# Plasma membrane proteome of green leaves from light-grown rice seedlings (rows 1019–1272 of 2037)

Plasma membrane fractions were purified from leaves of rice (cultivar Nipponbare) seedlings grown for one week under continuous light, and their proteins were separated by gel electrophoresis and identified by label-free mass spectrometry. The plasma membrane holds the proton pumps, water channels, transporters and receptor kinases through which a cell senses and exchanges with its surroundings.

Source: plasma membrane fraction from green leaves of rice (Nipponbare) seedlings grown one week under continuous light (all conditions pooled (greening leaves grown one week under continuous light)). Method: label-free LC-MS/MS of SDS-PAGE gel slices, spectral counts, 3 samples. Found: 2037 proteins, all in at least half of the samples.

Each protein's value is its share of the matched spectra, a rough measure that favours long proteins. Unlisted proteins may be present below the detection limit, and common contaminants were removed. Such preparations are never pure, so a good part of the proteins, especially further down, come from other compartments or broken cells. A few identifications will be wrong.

rank	id	protein id	protein name	share (ppm)	seen in
1019	Os12g0207600	Q0IPF7	Os12g0207600 protein	160	3/3
1020	PIP1-3	Q9SXF8	Aquaporin PIP 1-3	160	3/3
1021	LOC_Os11g41900	Q2R0P3	1-acyl-sn-glycerol-3-phosphate acyltransferase PLS1, putative, expressed	160	3/3
1022	OsI_34870	A2ZAT4	Non-specific lipid-transfer protein	160	3/3
1023	YSL14	Q6H7J6	Probable metal-nicotianamine transporter YSL14	160	2/3
1024	OSJNBa0069D17.1	Q7XVK0	OSJNBa0069D17.1 protein	160	3/3
1025	OsJ_28544	A3BWI2	AvrRpt-cleavage domain-containing protein	160	3/3
1026	LOC_Os11g08300	Q53NG8	Aldehyde dehydrogenase	160	3/3
1027	OsI_08574	Q8GRU9	Phosphoribulokinase	160	3/3
1028	OsI_22755	A2YCB9	Chlorophyll a-b binding protein, chloroplastic	160	3/3
1029	A0A0E0H6H0	A0A0E0H6H0	Uncharacterized protein	160	3/3
1030	A0A0E0I291	A0A0E0I291	Cytochrome b6-f complex iron-sulfur subunit	160	3/3
1031	rpL33	D0PQY0	Ribosomal protein L33	160	3/3
1032	A0A0E0IEE9	A0A0E0IEE9	SBP-type domain-containing protein	160	3/3
1033	A0A0E0ILF1	A0A0E0ILF1	FAS1 domain-containing protein	160	3/3
1034	A0A0E0HBX9	A0A0E0HBX9	Ras-related protein RGP2	160	3/3
1035	A0A0E0HNQ9	A0A0E0HNQ9	CAAD domain-containing protein	160	3/3
1036	ABCB25	Q9FNU2	ABC transporter B family member 25	160	3/3
1037	Os02g0785800	Q6K8U8	Os02g0785800 protein	160	3/3
1038	Os02g0554300	Q69SU0	Inositol 5-phosphatase 3-like protein	160	3/3
1039	CPR1	Q7X7K8	NADPH--cytochrome P450 reductase 1	160	3/3
1040	OsI_09250	A2XAH0	Rieske domain-containing protein	160	3/3
1041	A0A0E0IE69	A0A0E0IE69	Protein kinase domain-containing protein	160	3/3
1042	Os05g0150900	A0A0P0WI14	Os05g0150900 protein	160	3/3
1043	MST3	Q7EZD7	Sugar transport protein MST3	160	2/3
1044	CFBP1	Q0JHF8	Fructose-1,6-bisphosphatase, cytosolic	160	3/3
1045	Os01g0878700	Q5N9H2	Os01g0878700 protein	160	3/3
1046	OSJNBa0060D06.5	Q7X6I0	OSJNBa0060D06.5 protein	160	3/3
1047	A0A0E0H107	A0A0E0H107	Thioredoxin domain-containing protein	160	3/3
1048	Q84UX4	Q84UX4	Alanine aminotransferase	160	3/3
1049	A0A0E0IM98	A0A0E0IM98	Protein kinase domain-containing protein	160	3/3
1050	A0A0E0IJ60	A0A0E0IJ60	NTF2 domain-containing protein	160	3/3
1051	OsI_34241	A2Z950	AAI domain-containing protein	160	3/3
1052	LOC_Os12g32580	Q2QQ14	Expressed protein	160	3/3
1053	OsI_30027	A2YXG3	GOLD domain-containing protein	160	3/3
1054	Os12g0115000	A0A0P0Y6A6	Non-specific lipid-transfer protein	160	3/3
1055	OJ1003_C06.126	Q8H5P5	Os07g0643400 protein	160	3/3
1056	LOC_Os12g23200	H2KWR6	Photosystem I reaction center subunit XI, chloroplast, putative, expressed	160	3/3
1057	Os05g0373700	Q7XXR8	Nascent polypeptide associated complex alpha chain	160	3/3
1058	A0A0E0HAJ7	A0A0E0HAJ7	Proteasome subunit beta	160	3/3
1059	OsJ_26372	B9FZJ0	Photosystem II 10 kDa polypeptide, chloroplastic	160	3/3
1060	OsI_15576	B8AT05	Eukaryotic translation initiation factor 3 subunit H	150	2/3
1061	LOC_Os03g19990	Q10MC3	Os03g0314500 protein	150	2/3
1062	OsJ_14034	B9FE34	Sucrose synthase	150	2/3
1063	A0A0E0I7D6	A0A0E0I7D6	60S ribosomal protein L34	150	2/3
1064	Os06g0130900	A0A0P0WRT9	Os06g0130900 protein	150	2/3
1065	A0A0E0HCY0	A0A0E0HCY0	Uncharacterized protein	150	3/3
1066	H0801D08.7	Q259D2	NADPH-protochlorophyllide oxidoreductase	150	3/3
1067	A0A0E0FWJ0	A0A0E0FWJ0	LigB domain-containing protein	150	3/3
1068	OsI_38721	A2ZLM3	Uncharacterized protein	150	3/3
1069	OSIGBa0076I14.3	Q01L89	OSIGBa0076I14.3 protein	150	3/3
1070	Os01g0281400	Q0JNK5	Coatomer subunit beta-2	150	3/3
1071	A0A0E0GDY3	A0A0E0GDY3	Protein TPLATE	150	3/3
1072	OsI_03781	B8A9R3	Uncharacterized protein	150	3/3
1073	OsJ_05838	B9F3Y2	ADP,ATP carrier protein	150	3/3
1074	PPT2	Q84QU8	Phosphoenolpyruvate/phosphate translocator 2, chloroplastic	150	3/3
1075	COA1	Q9XJ19	Caffeoyl-CoA O-methyltransferase	150	3/3
1076	Os06g0112400	Q5VRZ6	Os06g0112400 protein	150	3/3
1077	LOC_Os10g42940	Q336M3	ADP-ribosylation factor, putative, expressed	150	3/3
1078	LOC_Os11g24560	Q53NR8	Protein transport protein SEC23	150	3/3
1079	Os02g0284600	Q6K4T1	60S ribosomal protein L27	150	3/3
1080	OsI_02861	A2WSL8	Uncharacterized protein	150	3/3
1081	Os05g0490100	Q6F331	Os05g0490100 protein	150	3/3
1082	OsJ_36536	B9GDT7	ATP citrate synthase	150	2/3
1083	OsJ_26394	B9FZK5	Protein kinase domain-containing protein	150	2/3
1084	OsJ_01305	B9EV82	Rubrerythrin domain-containing protein	150	3/3
1085	A0A0E0GT11	A0A0E0GT11	glucan endo-1,3-beta-D-glucosidase	150	3/3
1086	LTP110-A	Q2QYL3	Non-specific lipid-transfer protein 3	150	3/3
1087	OsI_11506	B8APD9	Ribosomal_L18e/L15P domain-containing protein	150	3/3
1088	CPK3	Q8LPZ7	Calcium-dependent protein kinase 3	150	3/3
1089	Os04g0141400	Q0JF65	Os04g0141400 protein	150	3/3
1090	A0A0E0HDX9	A0A0E0HDX9	RING-type E3 ubiquitin transferase	150	3/3
1091	OsI_14156	A2XNL2	Large ribosomal subunit protein uL18c	150	3/3
1092	A0A0E0HJ85	A0A0E0HJ85	Tr-type G domain-containing protein	150	3/3
1093	A0A0E0I7U2	A0A0E0I7U2	B box-type domain-containing protein	150	3/3
1094	OsI_30128	B8B9C4	PKS_ER domain-containing protein	150	3/3
1095	OsI_32096	B8BDL2	Uncharacterized protein	150	3/3
1096	OsI_28397	A2YSV1	MHD domain-containing protein	150	3/3
1097	OsJ_09760	B9F5P1	Cytochrome b561 and DOMON domain-containing protein	150	3/3
1098	OsI_31602	B8BCJ0	protein disulfide-isomerase	150	3/3
1099	PRXIIE-2	Q7F8S5	Peroxiredoxin-2E-2, chloroplastic	150	3/3
1100	OsI_03022	A2WT32	Protein kinase domain-containing protein	140	2/3
1101	A0A0E0FUU8	A0A0E0FUU8	AAI domain-containing protein	140	2/3
1102	Os01g0505400	Q0JMH0	2-hydroxyacyl-CoA lyase	140	2/3
1103	Os05g0373300	A0A0P0WLH0	Os05g0373300 protein	140	2/3
1104	MST6	Q6Z401	Sugar transport protein MST6	140	3/3
1105	OsJ_07538	B9F137	TOG domain-containing protein	140	3/3
1106	Os02g0761900	Q6Z6H0	4-hydroxy-4-methyl-2-oxoglutarate aldolase	140	2/3
1107	OsI_13523	A2XM15	Str_synth domain-containing protein	140	2/3
1108	A0A0E0GIZ4	A0A0E0GIZ4	Digalactosyldiacylglycerol synthase 2, chloroplastic	140	3/3
1109	rps16	A0A173CU41	30S ribosomal protein S16, chloroplastic	140	3/3
1110	OsI_34233	A2Z942	Uncharacterized protein	140	3/3
1111	A0A0E0HJV0	A0A0E0HJV0	FKS1_dom1 domain-containing protein	140	3/3
1112	FLS2	Q0JA29	LRR receptor-like serine/threonine-protein kinase FLS2	140	2/3
1113	P0434B04.35-1	Q5ZED1	Os01g0150000 protein	140	2/3
1114	A0A0E0HHI0	A0A0E0HHI0	Uncharacterized protein	140	3/3
1115	OsI_03730	B8A9F1	Protein kinase domain-containing protein	140	3/3
1116	Os01g0962700	Q5JMS4	Peroxidase	140	3/3
1117	A0A0E0G433	A0A0E0G433	Peroxidase	140	3/3
1118	LOC_Os03g27190	Q75LQ8	ICE-like protease p20 domain containing protein, expressed	140	3/3
1119	Os02g0123500	Q0E4D9	Os02g0123500 protein	140	3/3
1120	Os05g0482700	Q5KQH5	'putative 2,3-bisphosphoglycerate-independent phosphoglycerate mutase	140	3/3
1121	OsI_13924	A2XMZ5	Nodulin-like domain-containing protein	140	3/3
1122	OsI_07685	B8ADY7	Uncharacterized protein	140	3/3
1123	Os07g0621300	A0A0P0X923	Os07g0621300 protein	140	3/3
1124	Os07g0559400	Q6Z402	Membrane lipoprotein lipid attachment site-containing protein-like	140	3/3
1125	A6N098	A6N098	Gpi-anchored protein	140	3/3
1126	OsJ_25348	A3BMS8	Uncharacterized protein	140	3/3
1127	Os07g0608500	Q6YTY2	Os07g0608500 protein	140	3/3
1128	OsI_31015	B8BER3	Protein kinase domain-containing protein	140	3/3
1129	A0A0E0FKR0	A0A0E0FKR0	Amino acid permease/ SLC12A domain-containing protein	140	3/3
1130	Os01g0878800	Q8L4J7	Os01g0878800 protein	140	3/3
1131	A0A0E0H9P6	A0A0E0H9P6	TRASH domain-containing protein	140	3/3
1132	Os01g0754100	Q5JML8	DNA-binding protein	140	3/3
1133	A0A0E0IEK8	A0A0E0IEK8	CREG-like beta-barrel domain-containing protein	140	3/3
1134	OsI_13297	A2XLE8	Matrin-type domain-containing protein	140	3/3
1135	A0A0E0H8B9	A0A0E0H8B9	Methionine S-methyltransferase	140	3/3
1136	OsJ_12199	B9FAQ6	valine--tRNA ligase	140	3/3
1137	MRS2-I	Q10D38	Magnesium transporter MRS2-I	140	3/3
1138	A0A0E0HLA5	A0A0E0HLA5	FAD_binding_3 domain-containing protein	140	3/3
1139	OsI_11654	B8APW1	ER membrane protein complex subunit 4	140	3/3
1140	A0A0E0J614	A0A0E0J614	Non-specific lipid-transfer protein	140	3/3
1141	A0A0E0HZ50	A0A0E0HZ50	aldehyde oxidase	140	3/3
1142	OsI_26896	B8B8L9	Protein kinase domain-containing protein	140	3/3
1143	Os01g0915800	Q5N801	Peptidylprolyl isomerase	140	3/3
1144	OsI_08254	B8AG03	STI1 domain-containing protein	140	3/3
1145	OsI_36438	B8BKZ7	Protein kinase domain-containing protein	140	3/3
1146	Os09g0258600	Q6K1W6	Os09g0258600 protein	140	3/3
1147	OsI_34540	B8BI35	Small ribosomal subunit protein uS19c	140	3/3
1148	A0A0E0HG30	A0A0E0HG30	non-specific serine/threonine protein kinase	140	3/3
1149	LOC_Os10g29620	Q337X4	Os10g0431900 protein	140	3/3
1150	A0A0E0GAC0	A0A0E0GAC0	Cytochrome b561 domain-containing protein	140	3/3
1151	Os04g0237800	C7J1G7	Ribosomal protein S7	140	3/3
1152	Q53RK3	Q53RK3	MAPEG family, putative	140	3/3
1153	A0A0E0GGA0	A0A0E0GGA0	Uncharacterized protein	140	3/3
1154	A0A0E0HQG0	A0A0E0HQG0	S1-like domain-containing protein	140	3/3
1155	OSJNBb0103I08.16	Q7XN53	OSJNBb0103I08.16 protein	140	3/3
1156	A6MZU4	A6MZU4	Sterol carrier protein 2	140	3/3
1157	A0A0E0G7Y3	A0A0E0G7Y3	V-type proton ATPase proteolipid subunit	140	3/3
1158	BSL1	Q60EX6	Serine/threonine-protein phosphatase BSL1 homolog	130	3/3
1159	OsI_30987	B8BEP6	Chlorophyll a-b binding protein, chloroplastic	130	3/3
1160	A0A0E0IUW5	A0A0E0IUW5	Cytochrome b5 heme-binding domain-containing protein	130	2/3
1161	OsI_10246	A2XD60	AB hydrolase-1 domain-containing protein	130	2/3
1162	OsJ_08992	A3AD04	Uncharacterized protein	130	2/3
1163	OsI_30979	B8BEP3	UBD domain-containing protein	130	2/3
1164	OsI_14395	B8ANR6	Clat_adaptor_s domain-containing protein	130	2/3
1165	OSJNBb0081B07.10	Q852B4	Os03g0823700 protein	130	2/3
1166	PEX11-1	Q10SM7	Peroxisomal membrane protein 11-1	130	3/3
1167	OJ1001_G09.24	Q69NK4	Putative ribosomal protein S8	130	2/3
1168	LOC_Os03g02960	Q8LMR3	Nascent polypeptide-associated complex alpha subunit, putative, expressed	130	2/3
1169	LOC_Os12g06810	Q2QX93	Os12g0165000 protein	130	2/3
1170	OsI_22291	B8B4I4	Rac-like GTP-binding protein 3	130	2/3
1171	OsI_37667	B8BNF7	Tr-type G domain-containing protein	130	3/3
1172	OsJ_12869	Q6F3B3	Expressed protein	130	3/3
1173	Os01g0117900	Q9FTZ6	WAT1-related protein	130	3/3
1174	OsJ_00398	A2ZPB9	Uncharacterized protein	130	3/3
1175	OSJNBa0034B05.23	Q8S670	Putative synaptobrevin-like protein	130	3/3
1176	rps11	J3R7U9	30S ribosomal protein S11, chloroplastic	130	3/3
1177	A0A0E0J8C7	A0A0E0J8C7	Protein kinase domain-containing protein	130	3/3
1178	OJ1656_E11.137	Q8H567	Os07g0175600 protein	130	3/3
1179	A0A0E0INR6	A0A0E0INR6	Serine/threonine-protein kinase	130	3/3
1180	Os05g0461300	Q6L502	Os05g0461300 protein	130	3/3
1181	A0A0E0ICZ8	A0A0E0ICZ8	Germin-like protein	130	3/3
1182	OsI_27571	B8BA58	Protein kinase domain-containing protein	130	3/3
1183	LOC_Os11g05860	Q53NC9	Harpin-induced protein 1 (Hin1), putative	130	3/3
1184	LOC_Os11g47320	Q2QZ89	Expressed protein	130	3/3
1185	OsI_27553	A2YQI8	AB hydrolase-1 domain-containing protein	130	3/3
1186	A0A0E0HIH2	A0A0E0HIH2	GTP-binding protein	130	3/3
1187	OsJ_20099	B9FRG1	Coatomer subunit beta'	130	3/3
1188	OsI_18469	B8AY43	CULLIN_2 domain-containing protein	130	3/3
1189	A0A0E0FXS9	A0A0E0FXS9	60S ribosomal protein L13a	130	3/3
1190	PSAH	A2Y7D9	Photosystem I reaction center subunit VI, chloroplastic	130	3/3
1191	HSP81-1	Q0J4P2	Heat shock protein 81-1	130	3/3
1192	OsI_04772	A2WXW7	Calreticulin	130	3/3
1193	A0A0E0HX24	A0A0E0HX24	Sm domain-containing protein	130	3/3
1194	COPT5.1	Q69P80	Copper transporter 5.1	130	3/3
1195	OsJ_26666	B9FZZ5	Uncharacterized protein	130	3/3
1196	Os07g0251200	Q0D7G0	Os07g0251200 protein	130	3/3
1197	A0A0E0FW49	A0A0E0FW49	Actin-7	130	3/3
1198	Os01g0256400	Q9SDK0	Dynein light chain	130	3/3
1199	OsI_20177	B8AYT1	Usp domain-containing protein	130	3/3
1200	Os01g0128400	Q9LGA3	Os01g0128400 protein	130	3/3
1201	Os08g0482700	Q6ZFF1	Os08g0482700 protein	130	3/3
1202	OsI_16063	B8AUD0	Signal peptidase complex subunit 2	130	3/3
1203	Os06g0601100	Q69XK9	Os06g0601100 protein	130	3/3
1204	Os01g0173100	Q94E63	Os01g0173100 protein	130	3/3
1205	OSJNBb0024A20.15	Q94LL5	Small nuclear ribonucleoprotein G	130	3/3
1206	OsI_37907	A2ZJA7	Aspartyl aminopeptidase	130	3/3
1207	A0A0E0H2V4	A0A0E0H2V4	Trafficking protein particle complex subunit	130	3/3
1208	Os01g0851700	Q8LQ33	Alpha-1,4 glucan phosphorylase	130	3/3
1209	A0A0E0HHC3	A0A0E0HHC3	Uncharacterized protein	130	3/3
1210	OsI_13993	B8ALT7	Phytocyanin domain-containing protein	130	3/3
1211	B1377B10.13	Q6ASV4	Glutamate decarboxylase	130	3/3
1212	A0A0E0I022	A0A0E0I022	Trafficking protein particle complex subunit	130	3/3
1213	B1NY92	B1NY92	Sphingosine 1-phosphate lyase	130	3/3
1214	OsJ_09196	B9FAH6	FKS1_dom1 domain-containing protein	130	3/3
1215	OsJ_32036	B9G6G7	Protein kinase domain-containing protein	130	3/3
1216	OsJ_08991	A3AD02	Protein kinase domain-containing protein	120	3/3
1217	OsJ_24930	B9FY61	eRF1_1 domain-containing protein	120	3/3
1218	Os07g0681100	Q7XHW7	Os07g0681100 protein	120	3/3
1219	rpl14	Q7F4T2	50S ribosomal protein L14, chloroplastic	120	3/3
1220	OsI_20477	A2Y653	Peptidase C14 caspase domain-containing protein	120	3/3
1221	A0A0E0IF07	A0A0E0IF07	NTF2 domain-containing protein	120	3/3
1222	A0A0E0H3E2	A0A0E0H3E2	Protein kinase domain-containing protein	120	2/3
1223	OsI_23887	B8B0Q4	isoleucine--tRNA ligase	120	2/3
1224	Os02g0738900	Q0DXR0	Os02g0738900 protein	120	3/3
1225	A0A0E0J5R1	A0A0E0J5R1	LisH domain-containing protein	120	2/3
1226	A0A0E0FLV6	A0A0E0FLV6	Histone H2A	120	2/3
1227	Os07g0469100	Q6ZL81	Os07g0469100 protein	120	3/3
1228	Os08g0110500	Q6ZC56	RING-type E3 ubiquitin transferase	120	3/3
1229	OsJ_10270	B9F783	Serine/threonine-protein phosphatase	120	2/3
1230	A0A0E0J1P5	A0A0E0J1P5	SKP1-like protein	120	3/3
1231	H0413E07.6	Q25A76	H0413E07.6 protein	120	3/3
1232	A0A0E0I2R4	A0A0E0I2R4	BTB domain-containing protein	120	3/3
1233	A0A0E0HKI6	A0A0E0HKI6	Ribosomal_S10 domain-containing protein	120	3/3
1234	Os09g0497400	A0A0P0XQ17	Os09g0497400 protein	120	3/3
1235	CYN	A0A0E0ITF8	Cyanate hydratase	120	3/3
1236	A0A0E0I2A3	A0A0E0I2A3	SPARK domain-containing protein	120	3/3
1237	OsI_10282	A2XD99	Protein kinase domain-containing protein	120	3/3
1238	OsJ_10246	B9F773	Large ribosomal subunit protein uL4c	120	3/3
1239	prx59	Q5U1N4	Peroxidase	120	3/3
1240	A0A0E0IY56	A0A0E0IY56	EF-hand domain-containing protein	120	3/3
1241	Os06g0136000	Q5VNU2	Os06g0136000 protein	120	3/3
1242	OsJ_16220	A3AXK2	Aminomethyltransferase	120	3/3
1243	OsI_08672	B8AHL2	Thioredoxin reductase	120	3/3
1244	Os02g0815000	A0A0P0VR59	Os02g0815000 protein	120	3/3
1245	OsI_25509	A2YJV9	WD_REPEATS_REGION domain-containing protein	120	3/3
1246	OsJ_27132	A3BSN0	Phospholipid-transporting ATPase	120	3/3
1247	P0229B10.19-2	Q69JF3	Os09g0538000 protein	120	3/3
1248	mdr7	Q8GU72	MDR-like ABC transporter	120	3/3
1249	LOC_Os11g41130	Q2R0X0	Os11g0629200 protein	120	3/3
1250	OsI_36542	B8BL54	TPX2 domain-containing protein	120	3/3
1251	Os01g0933900	Q8LR62	Os01g0933900 protein	120	3/3
1252	A0A0E0IQR2	A0A0E0IQR2	Protein kinase domain-containing protein	120	2/3
1253	A0A0E0ITG1	A0A0E0ITG1	TPR_REGION domain-containing protein	120	2/3
1254	OsI_22803	B8B1C0	Uncharacterized protein	120	3/3
1255	A0A0E0I6S3	A0A0E0I6S3	Aa_trans domain-containing protein	120	3/3
1256	OsJ_08480	A3ABM0	4-hydroxy-4-methyl-2-oxoglutarate aldolase	120	3/3
1257	A0A0E0IGA0	A0A0E0IGA0	Protein kinase domain-containing protein	120	3/3
1258	A0A0E0GPW9	A0A0E0GPW9	Protein DETOXIFICATION	120	3/3
1259	LOC_Os03g37810	Q84MS9	Expressed protein	120	3/3
1260	A0A0E0IFR9	A0A0E0IFR9	GST N-terminal domain-containing protein	120	3/3
1261	Os02g0754300	Q6Z6A0	Os02g0754300 protein	120	3/3
1262	Os08g0177700	A0A0P0XCL4	Os08g0177700 protein	120	3/3
1263	OsI_11472	A2XGG4	Potassium transporter	120	3/3
1264	A0A0E0J4Y3	A0A0E0J4Y3	Dirigent protein	120	3/3
1265	A0A0E0GJR0	A0A0E0GJR0	Ribosomal_S10 domain-containing protein	120	3/3
1266	OSJNBb0002J11.18	Q7F947	OSJNBb0002J11.18 protein	120	3/3
1267	A0A0E0GL44	A0A0E0GL44	pyruvate decarboxylase	120	2/3
1268	A0A0E0I5Y7	A0A0E0I5Y7	Aldedh domain-containing protein	110	3/3
1269	A0A0E0H1Z7	A0A0E0H1Z7	Aa_trans domain-containing protein	110	3/3
1270	A0A0E0I688	A0A0E0I688	Nicalin	110	3/3
1271	OSJNBb0075K12.37	Q8S6F4	Putative atpE	110	3/3
1272	atpI	A0A0N9E0U3	ATP synthase subunit a, chloroplastic	110	3/3